**Homo sapiens CPB2 (Carboxypeptidase B2) [Q96IY4]**

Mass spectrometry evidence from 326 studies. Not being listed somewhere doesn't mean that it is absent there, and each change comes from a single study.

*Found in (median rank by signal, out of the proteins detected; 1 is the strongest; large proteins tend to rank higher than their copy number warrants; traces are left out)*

aortic valve | #200 of 3800 (1 study)
surgical drain fluid | #190 of 1700 (1 study)
follicular fluid | #150 of 590 (2 studies, 120 to 170)
arterial media | #160 of 670 (1 study)
kidney perfusate | #110 of 310 (1 study)
drain fluid | #250 of 1500 (1 study)
IVF culture medium | #62 of 88 (1 study)
mural thrombus | #280 of 1700 (1 study)
amniotic fluid | #290 of 1700 (2 studies, 200 to 390)
aqueous humor | #190 of 740 (6 studies, 93 to 240)
bile | #330 of 2000 (2 studies, 240 to 430)
exhaled breath condensate (Homo sapiens with Mycobacterium tuberculosis) | #120 of 240 (1 study)
exhaled breath condensate | #120 of 270 (1 study)
blood serum | #140 of 360 (29 studies, middle half 130 to 170)
blood plasma | #150 of 350 (65 studies, middle half 140 to 170)
carotid atherosclerotic plaque | #440 of 3000 (2 studies, 280 to 610)
synovial fluid | #170 of 400 (2 studies, 160 to 170)
seroma fluid | #120 of 210 (1 study)
heart | #550 of 4200 (3 studies, 300 to 2200)
sonicate fluid | #380 of 1900 (2 studies, 250 to 500)
blood plasma (Homo sapiens with Severe acute respiratory syndrome coronavirus 2) | #160 of 290 (1 study)
articular cartilage | #590 of 3800 (2 studies, 280 to 900)
dermal interstitial fluid | #210 of 480 (1 study)
cerebrospinal fluid | #280 of 740 (26 studies, middle half 250 to 320)
mitral valve | #500 of 1900 (2 studies, 470 to 520)
vitreous humor | #290 of 600 (4 studies, 190 to 320)
cardiac microtissues | #640 of 2800 (1 study)
wound fluid | #340 of 750 (1 study)
lens capsule | #330 of 680 (2 studies, 310 to 350)
uterine fluid | #630 of 2400 (1 study)
carotid artery | #620 of 2200 (1 study)
femoral artery | #870 of 3600 (1 study)
meninges | #810 of 3100 (1 study)
gingival crevicular fluid (Homo sapiens with microbial community) | #780 of 2500 (1 study)
liver metastasis | #1400 of 7000 (1 study)
pancreatic stroma | #1300 of 5300 (1 study)
urine | #730 of 1700 (2 studies, 580 to 890)
intervertebral disc | #680 of 1400 (1 study)
gingival crevicular fluid | #540 of 880 (1 study)
occipital artery | #1200 of 4200 (1 study)
bronchoalveolar lavage fluid | #860 of 1900 (4 studies, 600 to 2100)
nasal secretions | #730 of 1400 (1 study)
thrombus | #830 of 1800 (2 studies, 610 to 1100)
temporal artery | #1300 of 4200 (1 study)
ovarian carcinoma | #1300 of 4400 (1 study)
lymph node perfusate | #800 of 1500 (1 study)
left ventricle myocardium | #1100 of 2800 (1 study)
breast | #1700 of 5900 (3 studies, 1500 to 2100)
thoracic aorta | #1900 of 6800 (1 study)
hepatocyte spheroids | #1400 of 3700 (1 study)
infrarenal aorta | #1200 of 2300 (1 study)
tear fluid | #1400 of 3100 (3 studies, 830 to 1700)
synovial membrane | #2100 of 7000 (1 study)
anterior lens capsule | #1900 of 5500 (1 study)
ovary | #1200 of 2300 (1 study)
left atrium | #1900 of 5300 (1 study)
head and neck squamous cell carcinoma tumor | #2700 of 9200 (1 study)
lung | #2100 of 5800 (5 studies, 960 to 2600)
skin | #1700 of 3600 (8 studies, middle half 1400 to 2400)
melanoma | #2200 of 6100 (2 studies, 2200 to 2300)
olfactory mucosa | #1700 of 3300 (1 study)
right atrium | #2100 of 5200 (2 studies, 2000 to 2200)
muscle-tendon tissue | #1600 of 3000 (1 study)
blood | #1400 of 2200 (2 studies, 510 to 2200)
adrenal gland | #2500 of 6900 (2 studies, 1300 to 3800)
visceral adipose tissue | #1500 of 2500 (1 study)
kidney | #2100 of 4500 (3 studies, 610 to 4400)
myocardium | #2500 of 6000 (1 study)
pancreatic tumor | #3000 of 8200 (2 studies, 2900 to 3000)
nasal mucosa | #2100 of 4000 (1 study)
exocrine pancreas parenchyma | #2500 of 5900 (1 study)
platelets | #2000 of 3500 (2 studies, 1900 to 2100)
thyroid gland | #2200 of 4100 (2 studies, 2100 to 2400)
breast tumor | #2500 of 4800 (2 studies, 1800 to 3200)
placental villi | #2000 of 3200 (1 study)
skull | #2300 of 4200 (2 studies, 1400 to 3200)
placental villi (Homo sapiens with Zika virus) | #2100 of 3200 (1 study)
lung tumor | #3200 of 6600 (3 studies, 2500 to 4200)
skeletal muscle | #2700 of 4900 (2 studies, 2300 to 3200)
interventricular septum | #2900 of 5400 (1 study)
cortical organoids | #2800 of 4900 (1 study)
pleura | #3000 of 5500 (1 study)
liver | #2900 of 5100 (9 studies, middle half 2600 to 3000)
urinary bladder | #2800 of 4600 (1 study)
soleus muscle | #2500 of 3600 (1 study)
naive T cells | #3200 of 5400 (1 study)
right atrial appendage | #2700 of 3900 (1 study)
colon mucosa | #3100 of 4900 (1 study)
metastatic pancreatic ductal adenocarcinoma tumor | #3700 of 7000 (1 study)
bile duct | #3000 of 4600 (1 study)
left ventricle | #3500 of 6200 (3 studies, 2600 to 4000)
pancreatic neuroendocrine neoplasm | #3800 of 7000 (1 study)
craniopharyngioma | #3400 of 5300 (1 study)
hepatocytes | #3400 of 5100 (1 study)
kidney tubulointerstitium | #3900 of 6800 (1 study)
ovarian tumor | #4200 of 7300 (3 studies, 3400 to 5000)
medulloblastoma | #4400 of 8200 (1 study)
colorectal tumor | #4400 of 8000 (2 studies, 3800 to 5000)
medulloblastoma tumor | #4500 of 8300 (1 study)
liver spheroids | #4000 of 5900 (1 study)
HepG2 cells | #4800 of 8200 (1 study)
tumor | #4200 of 6200 (1 study)
LP-1 cells | #5200 of 8100 (1 study)

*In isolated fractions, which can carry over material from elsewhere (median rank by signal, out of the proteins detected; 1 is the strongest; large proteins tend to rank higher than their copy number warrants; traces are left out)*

HepaRG cells, culture medium | #33 of 260 (1 study)
PC-3 cells, extracellular vesicles | #170 of 3600 (1 study)
blood serum, depleted of abundant proteins | #84 of 600 (12 studies, middle half 70 to 97)
blood plasma, depleted of abundant proteins | #89 of 660 (23 studies, middle half 74 to 110)
pericardial fluid, depleted of abundant proteins | #72 of 380 (1 study)
amniotic fluid, extracellular vesicles | #240 of 3400 (3 studies, 160 to 300)
blood plasma, depleted of abundant proteins (Homo sapiens with Salmonella enterica) | #79 of 350 (1 study)
synovial fluid, depleted of abundant proteins | #84 of 350 (1 study)
amniotic fluid, depleted of abundant proteins (Homo sapiens with Human cytomegalovirus) | #180 of 960 (1 study)
kidney machine perfusate, depleted of abundant proteins | #140 of 600 (1 study)
breast fibroblasts, extracellular vesicles | #220 of 1100 (1 study)
blood plasma, extracellular vesicles | #220 of 930 (3 studies, 170 to 520)
cerebrospinal fluid, depleted of abundant proteins | #200 of 750 (3 studies, 190 to 270)
cerebrospinal fluid, bead-enriched fraction | #220 of 880 (1 study)
LNCaP cells, extracellular vesicles | #500 of 3800 (1 study)
carotid atherosclerotic plaque, extracellular vesicles | #300 of 1100 (1 study)
cerebral organoids, extracellular vesicles | #360 of 1300 (1 study)
iPSC-derived cardiomyocytes, culture medium | #400 of 1500 (1 study)
cerebrospinal fluid, extracellular vesicles | #370 of 1300 (1 study)
fibroblasts, culture medium | #390 of 1300 (1 study)

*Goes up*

severe calcific aortic stenosis vs non-stenotic controls, in aortic valve tissue from human patients: 3-fold (n=9)
MIS-C fully recovered vs MIS-C acute stage, in blood plasma of children: 1.5-fold (n=8)
alpha variant SARS-CoV-2 (3 days) vs not infected, in human Calu-3 lung adenocarcinoma cells: 1.5-fold (n=3)
ancestral SARS-CoV-2 (7 days) vs UV-inactivated ancestral virus, in human Calu-3 lung adenocarcinoma cells: 1.4-fold (n=3)
ancestral SARS-CoV-2 (7 days) vs not infected, in human Calu-3 lung adenocarcinoma cells: 1.5-fold (n=3)
alpha variant SARS-CoV-2 (7 days) vs not infected, in human Calu-3 lung adenocarcinoma cells: 1.9-fold (n=3)
doxycycline-induced EWSR1-FLI1 knockdown vs untreated, in human CHLA-10 Ewing sarcoma cells with doxycycline-inducible EWSR1-FLI1 shRNA: 1.6-fold (n=3)
DMAG-17 (3 days) vs untreated, in proliferative early-passage human IMR90 lung fibroblasts: 1.6-fold (n=3)
hydrogen peroxide (2 h, lysed 24 h later) vs untreated, in proliferative early-passage human IMR90 lung fibroblasts: 1.6-fold (n=3)
imatinib-resistant ImR vs parental K562, both drug-free, in human K562 chronic myeloid leukemia cells and their imatinib-resistant derivative ImR: 2.5-fold (n=4)
BCL2 inhibitor (72 h) vs DMSO, in human high-grade serous ovarian cancer cells: 3.5-fold (n=3)
signet ring carcinoma cells vs non-cancerous epithelial cells, in laser-microdissected cells from formalin-fixed prostate tissue of a patient with signet ring cell carcinoma: 5.9-fold (n=3)
CKD stage 3 vs healthy controls, in urine of adult people: 24-fold (n=6)
CKD stage 5 vs healthy controls, in urine of adult people: 260-fold (n=6)
CKD stage 5 vs CKD stage 1, in urine of adult people: 38-fold (n=9)
recipients 4 weeks after transplantation vs donors before transplantation, in urine of people in living kidney transplantation: 3.7-fold (n=23)
reconditioning with whole blood vs decellularized, in tissue-engineered human veins: 4.1-fold (n=15)

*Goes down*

adrenocortical tumour vs normal adrenal tissue, in adrenal gland tissue from children: 2.3-fold (n=32)
7 days storage vs immediate processing, citrate tube, in large extracellular vesicles isolated from blood plasma of healthy adults: quantified only in Citrate 0 d (n=3)
triple-negative breast tumor vs matched adjacent non-tumor tissue, in surgically resected breast tissue from patients with triple-negative breast cancer: 1.8-fold (n=9)
1% blood spike-in vs no blood, in cerebrospinal fluid from human donors: 2.2-fold (n=4)
5 µM tebufenpyrad (24 h) vs DMSO solvent control, in culture medium of differentiated human HepaRG cells: 3.2-fold (n=3)
10 µM tebufenpyrad (24 h) vs DMSO solvent control, in culture medium of differentiated human HepaRG cells: 10-fold (n=3)
10 µM tebufenpyrad vs DMSO solvent control, 4 h, in culture medium of differentiated human HepaRG cells: 2.7-fold (n=3)
10 µM tebufenpyrad vs DMSO solvent control, 8 h, in culture medium of differentiated human HepaRG cells: 2.1-fold (n=3)
10 µM tebufenpyrad vs DMSO solvent control, 24 h, in culture medium of differentiated human HepaRG cells: 5.1-fold (n=3)
diclofenac vs DMSO vehicle, in human HepG2 hepatoma cells: 2.7-fold (n=3)
Inflachromene (5 days) vs untreated, in proliferative early-passage human IMR90 lung fibroblasts: 5.4-fold (n=3)
postoperative leakage vs no leakage, day 3 after surgery, in postoperative abdominal drain fluid from patients after pancreatic surgery: 2-fold (n=14)

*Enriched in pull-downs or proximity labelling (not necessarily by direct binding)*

OxPAPC liposome pull-down vs PAPC liposome pull-down, CHAPS eluate, in streptavidin-bead pull-downs from pooled human blood plasma: 3.2-fold (n=3)
OxPAPC liposome pull-down vs PAPC liposome pull-down, SDS eluate, in streptavidin-bead pull-downs from pooled human blood plasma: 3.1-fold (n=3)
anti-IGF2BP3 pull-down vs control IgG, tunicamycin, in anti-IGF2BP3 or control IgG immunoprecipitates from human HCT116 cells: quantified only in IGF2BP3 tunicamycin (n=3)

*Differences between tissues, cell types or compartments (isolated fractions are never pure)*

EV-rich SEC fraction vs bulk protein SEC fraction, in Homo sapiens ascites: 3.7-fold lower (n=12)
immune-enriched vs tumor-enriched cellular neighborhood, in archival FFPE triple-negative breast cancer tissue, laser-microdissected cellular neighborhoods: 5.9-fold higher (n=4)
hepatic stellate cells vs hepatocytes, in Homo sapiens: quantified only in Hepatocytes (n=3)
liver sinusoidal endothelial cells vs hepatocytes, in Homo sapiens: quantified only in Hepatocytes (n=3)
stroma vs tumor epithelium, in Homo sapiens: 5.2-fold higher (n=15)
skull vs vertebra, in Homo sapiens: 2.1-fold higher (n=15)
subacromial bursa vs supraspinatus tendon, in Homo sapiens: 2.6-fold lower (n=7)